# Zinc finger protein, putative (PF3D7_0409800) in Plasmodium falciparum

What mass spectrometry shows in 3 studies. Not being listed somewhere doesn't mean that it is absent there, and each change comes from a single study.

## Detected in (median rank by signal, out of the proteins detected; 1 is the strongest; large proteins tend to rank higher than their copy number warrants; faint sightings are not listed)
cultured cells — no. 1200 of 3800 (2 studies)
asexual blood stage (Plasmodium falciparum with Homo sapiens) — no. 2200 of 5900 (1 study)
gametocytes — no. 2200 of 4300 (1 study)